PS 41:5

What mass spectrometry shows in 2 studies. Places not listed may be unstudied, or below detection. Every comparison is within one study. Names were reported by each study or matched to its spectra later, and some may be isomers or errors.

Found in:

• skeletal muscle (Danio rerio)  1 study
• heart (Mus musculus)  1 study

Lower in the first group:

• high fat diet vs control diet, in CHCHD10 S55L heterozygous mice — heart of 75-day-old mice — 2.2-fold (n=8)